## SCLY selenocysteine lyase in Equus caballus

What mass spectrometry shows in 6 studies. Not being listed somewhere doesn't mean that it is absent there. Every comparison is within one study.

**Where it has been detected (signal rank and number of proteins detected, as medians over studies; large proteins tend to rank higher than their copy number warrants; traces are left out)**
* endometrium; #810 of 2000 (1 study)
* left atrium; #1400 of 3100 (3 studies, 1100 to 2100)
* right atrium; #1600 of 3900 (2 studies, 1200 to 2000)
* left ventricle; #1800 of 3600 (2 studies, 1200 to 2400)
* right ventricle; #2100 of 4600 (1 study)
* myofibroblasts; #2200 of 3200 (1 study)
* superficial digital flexor tendon; #2900 of 4600 (1 study)